# Whole-cell proteome of cultured patient-derived human giant cell tumor of bone cells (rows 1–213 of 7049)

Cells derived from a giant cell tumour of bone, expanded as a xenograft in mice before culture, were UV-irradiated at 254 nm and lysed, and total proteins were quantified by TMT-labelled mass spectrometry. Giant cell tumour of bone is a locally aggressive tumour in which neoplastic mesenchymal stromal cells recruit osteoclast-like multinucleated giant cells. It was included as a comparison to osteosarcoma.

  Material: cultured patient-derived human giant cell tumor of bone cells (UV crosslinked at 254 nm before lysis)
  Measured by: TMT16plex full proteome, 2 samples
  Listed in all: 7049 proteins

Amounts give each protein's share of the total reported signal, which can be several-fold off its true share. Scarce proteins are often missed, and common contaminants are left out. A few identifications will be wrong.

gene	protein_id	protein	share (%)
AHNAK	Q09666	Neuroblast differentiation-associated protein AHNAK	0.74
PLEC	E9PKG0	Plectin	0.66
FLNB	O75369	Filamin-B	0.47
VIM	P08670	Vimentin	0.43
MYH9	P35579	Myosin-9	0.4
EEF2	P13639	Elongation factor 2	0.37
PKM	P14618	Pyruvate kinase PKM	0.37
DYNC1H1	Q14204	Cytoplasmic dynein 1 heavy chain 1	0.34
PRKDC	P78527	DNA-dependent protein kinase catalytic subunit	0.31
LCP1	P13796	Plastin-2	0.28
FLNA	H0Y5C6	Filamin-A	0.28
ANXA2	P07355	Annexin A2	0.25
ENO1	P06733	Alpha-enolase	0.24
TLN1	Q9Y490	Talin-1	0.23
FASN	P49327	Fatty acid synthase	0.22
HSP90B1	P14625	Endoplasmin	0.22
VCL	P18206	Vinculin	0.21
MAP4	E7EVA0	Microtubule-associated protein	0.2
GCN1	Q92616	Stalled ribosome sensor GCN1	0.2
HNRNPM	M0QZM1	Heterogeneous nuclear ribonucleoprotein M	0.2
HSPA5	P11021	Endoplasmic reticulum chaperone BiP	0.2
HSPA8	E9PN89	Heat shock cognate 71 kDa protein	0.2
HSPD1	P10809	60 kDa heat shock protein, mitochondrial	0.2
SPTAN1	A0A0D9SF54	Spectrin alpha chain, non-erythrocytic 1	0.19
PPIA	P62937	Peptidyl-prolyl cis-trans isomerase A	0.19
AHNAK2	Q8IVF2	Protein AHNAK2	0.19
MACF1	E9PLY5	Microtubule-actin cross-linking factor 1, isoforms 1/2/3/5	0.18
LRPPRC	P42704	Leucine-rich PPR motif-containing protein, mitochondrial	0.18
XRCC6	P12956	X-ray repair cross-complementing protein 6	0.18
CCT8	P50990	T-complex protein 1 subunit theta	0.17
LMNA	P02545	Prelamin-A/C	0.17
PARP1	P09874	Poly [ADP-ribose] polymerase 1	0.17
TPR	P12270	Nucleoprotein TPR	0.17
SPTBN1	Q01082	Spectrin beta chain, non-erythrocytic 1	0.16
CLTC	A0A087WVQ6	Clathrin heavy chain	0.16
H4C1	P62805	Histone H4	0.16
STIP1	P31948	Stress-induced-phosphoprotein 1	0.16
P4HB	P07237	Protein disulfide-isomerase	0.15
LMNB1	P20700	Lamin-B1	0.15
DST	E9PEB9	Dystonin	0.15
HNRNPU	Q00839	Heterogeneous nuclear ribonucleoprotein U	0.15
NPM1	P06748	Nucleophosmin	0.15
MCM7	P33993	DNA replication licensing factor MCM7	0.15
CCT3	P49368	T-complex protein 1 subunit gamma	0.15
AARS1	P49588	Alanine--tRNA ligase, cytoplasmic	0.14
CCT2	P78371	T-complex protein 1 subunit beta	0.14
CCT5	P48643	T-complex protein 1 subunit epsilon	0.14
ACTN4	K7EJH8	Alpha-actinin-4	0.14
SFPQ	P23246	Splicing factor, proline- and glutamine-rich	0.14
SNRNP200	O75643	U5 small nuclear ribonucleoprotein 200 kDa helicase	0.14
HSPA9	P38646	Stress-70 protein, mitochondrial	0.14
NCL	H7BY16	Nucleolin	0.14
IMPDH2	H0Y4R1	Inosine-5'-monophosphate dehydrogenase 2	0.14
IQGAP1	P46940	Ras GTPase-activating-like protein IQGAP1	0.14
EIF4G1	E7EUU4	Eukaryotic translation initiation factor 4 gamma 1	0.13
MCM5	P33992	DNA replication licensing factor MCM5	0.13
EEF1A1	P68104	Elongation factor 1-alpha 1	0.13
EPRS1	P07814	Bifunctional glutamate/proline--tRNA ligase	0.13
EIF3A	Q14152	Eukaryotic translation initiation factor 3 subunit A	0.13
DHX9	Q08211	ATP-dependent RNA helicase A	0.13
MYOF	Q9NZM1	Myoferlin	0.12
PGK1	P00558	Phosphoglycerate kinase 1	0.12
ACLY	P53396	ATP-citrate synthase	0.12
RPS3A	D6R9B6	40S ribosomal protein S3a	0.12
PDIA4	P13667	Protein disulfide-isomerase A4	0.12
ATP5B	F8W0P7	ATP synthase subunit beta, mitochondrial	0.12
GART	P22102	Trifunctional purine biosynthetic protein adenosine-3	0.11
UBR4	Q5T4S7	E3 ubiquitin-protein ligase UBR4	0.11
FLNC	Q14315	Filamin-C	0.11
NUMA1	Q14980	Nuclear mitotic apparatus protein 1	0.11
RANBP2	P49792	E3 SUMO-protein ligase RanBP2	0.11
COL6A3	P12111	Collagen alpha-3(VI) chain	0.11
TRIM28	Q13263	Transcription intermediary factor 1-beta	0.11
HNRNPA2B1	P22626	Heterogeneous nuclear ribonucleoproteins A2/B1	0.11
KTN1	Q86UP2	Kinectin	0.11
ATP5F1A	P25705	ATP synthase F(1) complex subunit alpha, mitochondrial	0.11
GOT2	P00505	Aspartate aminotransferase, mitochondrial	0.11
HSPA4	P34932	Heat shock 70 kDa protein 4	0.11
CRYBG1	Q9Y4K1	Beta/gamma crystallin domain-containing protein 1	0.11
UBA1	P22314	Ubiquitin-like modifier-activating enzyme 1	0.11
LDHB	P07195	L-lactate dehydrogenase B chain	0.11
TKT	A0A0B4J1R6	Transketolase	0.11
EEA1	Q15075	Early endosome antigen 1	0.11
DDB1	Q16531	DNA damage-binding protein 1	0.11
ANXA5	P08758	Annexin A5	0.11
CKAP5	Q14008	Cytoskeleton-associated protein 5	0.11
CCT6A	P40227	T-complex protein 1 subunit zeta	0.11
PRPF8	Q6P2Q9	Pre-mRNA-processing-splicing factor 8	0.11
RUVBL2	Q9Y230	RuvB-like 2	0.1
PDIA3	H7BZJ3	Protein disulfide-isomerase A3	0.1
RPS3	E9PJN9	40S ribosomal protein S3	0.1
HSP90AB1	P08238	Heat shock protein HSP 90-beta	0.1
NONO	Q15233	Non-POU domain-containing octamer-binding protein	0.1
RAD50	Q92878	DNA repair protein RAD50	0.1
MTHFD1	F5H2F4	C-1-tetrahydrofolate synthase, cytoplasmic	0.1
CARS1	P49589	Cysteine--tRNA ligase, cytoplasmic	0.1
UGGT1	Q9NYU2	UDP-glucose:glycoprotein glucosyltransferase 1	0.099
EIF4G2	D3DQV9	Eukaryotic translation initiation factor 4 gamma 2	0.099
YARS1	P54577	Tyrosine--tRNA ligase, cytoplasmic	0.099
PSMD11	O00231	26S proteasome non-ATPase regulatory subunit 11	0.097
ATP1A1	P05023	Sodium/potassium-transporting ATPase subunit alpha-1	0.097
EEF1G	P26641	Elongation factor 1-gamma	0.097
SMC2	O95347	Structural maintenance of chromosomes protein 2	0.097
ITGB1	P05556	Integrin beta-1	0.096
IGF2R	P11717	Cation-independent mannose-6-phosphate receptor	0.096
HSP90AA1	P07900	Heat shock protein HSP 90-alpha	0.096
SF3B3	Q15393	Splicing factor 3B subunit 3	0.096
RARS1	P54136	Arginine--tRNA ligase, cytoplasmic	0.095
HDLBP	A0A024R4E5	High density lipoprotein binding protein (Vigilin), isoform CRA_a	0.095
HSPH1	Q92598	Heat shock protein 105 kDa	0.095
WDR1	O75083	WD repeat-containing protein 1	0.094
MCM3	P25205	DNA replication licensing factor MCM3	0.094
HK1	P19367	Hexokinase-1	0.094
ALDOA	P04075	Fructose-bisphosphate aldolase A	0.094
HYOU1	Q9Y4L1	Hypoxia up-regulated protein 1	0.094
SUPT16H	Q9Y5B9	FACT complex subunit SPT16	0.093
HNRNPC	B2R5W2	Heterogeneous nuclear ribonucleoproteins C1/C2	0.093
DDX21	Q9NR30	Nucleolar RNA helicase 2	0.093
MCM6	Q14566	DNA replication licensing factor MCM6	0.093
RPS4X	P62701	Small ribosomal subunit protein eS4, X isoform	0.093
EIF3CL	B5ME19	Eukaryotic translation initiation factor 3 subunit C-like protein	0.09
TAGLN2	P37802	Transgelin-2	0.09
TARS1	P26639	Threonine--tRNA ligase 1, cytoplasmic	0.09
XPO1	O14980	Exportin-1	0.09
MCM4	P33991	DNA replication licensing factor MCM4	0.089
CTNNA1	P35221	Catenin alpha-1	0.088
SERPINH1	P50454	Serpin H1	0.088
MCM2	P49736	DNA replication licensing factor MCM2	0.088
SMCHD1	A6NHR9	Structural maintenance of chromosomes flexible hinge domain-containing protein 1	0.088
UTRN	P46939	Utrophin	0.087
ITGA3	P26006	Integrin alpha-3	0.087
SHMT2	P34897	Serine hydroxymethyltransferase, mitochondrial	0.087
SMC3	Q9UQE7	Structural maintenance of chromosomes protein 3	0.087
FDXR	P22570	NADPH:adrenodoxin oxidoreductase, mitochondrial	0.087
KYNU	Q16719	Kynureninase	0.087
SMC4	C9JJ64	Structural maintenance of chromosomes protein 4	0.086
RPS2	P15880	Small ribosomal subunit protein uS5	0.086
CAD	P27708	Multifunctional protein CAD	0.086
LARS1	Q9P2J5	Leucine--tRNA ligase, cytoplasmic	0.086
GARS1	P41250	Glycine--tRNA ligase	0.086
RPL5	P46777	Large ribosomal subunit protein uL18	0.085
EZR	E7EQR4	Ezrin	0.085
PSMD2	Q13200	26S proteasome non-ATPase regulatory subunit 2	0.084
COPA	P53621	Coatomer subunit alpha	0.084
LDHA	P00338	L-lactate dehydrogenase A chain	0.084
PDCD6IP	Q8WUM4	Programmed cell death 6-interacting protein	0.084
GANAB	Q14697	Neutral alpha-glucosidase AB	0.084
MATR3	A8MXP9	Matrin-3	0.083
SMC1A	Q14683	Structural maintenance of chromosomes protein 1A	0.083
HNRNPK	P61978	Heterogeneous nuclear ribonucleoprotein K	0.083
TYMS	P04818	Thymidylate synthase	0.083
HADHA	P40939	Trifunctional enzyme subunit alpha, mitochondrial	0.083
IPO7	O95373	Importin-7	0.082
KPNB1	Q14974	Importin subunit beta-1	0.082
NAA15	Q9BXJ9	N-alpha-acetyltransferase 15, NatA auxiliary subunit	0.082
CCT4	P50991	T-complex protein 1 subunit delta	0.082
ILF3	Q12906	Interleukin enhancer-binding factor 3	0.082
CAPN2	P17655	Calpain-2 catalytic subunit	0.081
PPIB	P23284	Peptidyl-prolyl cis-trans isomerase B	0.081
LMNB2	J9JID7	Lamin B2, isoform CRA_a	0.081
EIF4A1	P60842	Eukaryotic initiation factor 4A-I	0.081
PHB2	Q99623	Prohibitin-2	0.081
VCP	P55072	Transitional endoplasmic reticulum ATPase	0.081
EPHA2	P29317	Ephrin type-A receptor 2	0.081
ATIC	P31939	Bifunctional purine biosynthesis protein ATIC	0.081
PCNA	P12004	Proliferating cell nuclear antigen	0.079
TCP1	F5H136	T-complex protein 1 subunit alpha	0.079
HUWE1	A0A087X1S3	E3 ubiquitin-protein ligase HUWE1	0.078
DDX1	Q92499	ATP-dependent RNA helicase DDX1	0.078
SND1	Q7KZF4	Staphylococcal nuclease domain-containing protein 1	0.078
PSMD1	A0A087WW66	26S proteasome non-ATPase regulatory subunit 1	0.077
SRP54	P61011	Signal recognition particle subunit SRP54	0.077
DDX5	J3KTA4	Probable ATP-dependent RNA helicase DDX5	0.077
TFRC	P02786	Transferrin receptor protein 1	0.077
TOP2A	P11388	DNA topoisomerase 2-alpha	0.076
CD109	Q6YHK3	CD109 antigen	0.076
EFTUD2	K7EP67	116 kDa U5 small nuclear ribonucleoprotein component	0.076
EIF2S1	P05198	Eukaryotic translation initiation factor 2 subunit 1	0.076
RPL3	P39023	Large ribosomal subunit protein uL3	0.076
TCOF1	Q13428	Treacle protein	0.075
IMMT	Q16891	MICOS complex subunit MIC60	0.075
CAND1	Q86VP6	Cullin-associated NEDD8-dissociated protein 1	0.075
TOMM70	O94826	Mitochondrial import receptor subunit TOM70	0.075
RPS9	A0A024R4M0	40S ribosomal protein S9	0.075
HNRNPA1	P09651	Heterogeneous nuclear ribonucleoprotein A1	0.075
GOLGB1	Q14789	Golgin subfamily B member 1	0.074
GPD2	P43304	Glycerol-3-phosphate dehydrogenase, mitochondrial	0.074
YWHAE	P62258	14-3-3 protein epsilon	0.073
MYBBP1A	Q9BQG0	Myb-binding protein 1A	0.073
DIS3	Q9Y2L1	Exosome complex exonuclease RRP44	0.073
BCAP31	P51572	B-cell receptor-associated protein 31	0.073
KIF5B	P33176	Kinesin-1 heavy chain	0.073
EIF3B	P55884	Eukaryotic translation initiation factor 3 subunit B	0.073
PHB1	P35232	Prohibitin 1	0.073
MDH2	P40926	Malate dehydrogenase, mitochondrial	0.072
TUFM	P49411	Elongation factor Tu, mitochondrial	0.072
RPL4	P36578	Large ribosomal subunit protein uL4	0.072
TOP1	P11387	DNA topoisomerase 1	0.072
ANXA1	P04083	Annexin A1	0.072
CCAR2	Q8N163	Cell cycle and apoptosis regulator protein 2	0.072
CKAP4	Q07065	Cytoskeleton-associated protein 4	0.072
UBA6	A0AVT1	Ubiquitin-like modifier-activating enzyme 6	0.072
COPB2	P35606	Coatomer subunit beta'	0.071
TALDO1	P37837	Transaldolase	0.071
MYO1C	O00159	Unconventional myosin-Ic	0.071
CCT7	Q99832	T-complex protein 1 subunit eta	0.071
EEF1D	E9PRY8	Elongation factor 1-delta	0.071
TPP2	P29144	Tripeptidyl-peptidase 2	0.071
RPL7	P18124	Large ribosomal subunit protein uL30	0.07
G6PD	P11413	Glucose-6-phosphate 1-dehydrogenase	0.07
SF3B2	Q13435	Splicing factor 3B subunit 2	0.07
CTTN	Q14247	Src substrate cortactin	0.07
DIAPH1	A0A0G2JH68	Protein diaphanous homolog 1	0.069

Plastin-2 (LCP1), an actin-bundling protein usually associated with blood-derived cells, ranks among the most abundant proteins. Proliferation-related proteins such as MCM7, lamin B1 and nucleophosmin also rank high, and summed reporter-ion signal favours very large proteins such as AHNAK and plectin. Values are shares of the total reporter signal, not absolute amounts, and the two replicates are repeat cultures of cells from a single patient.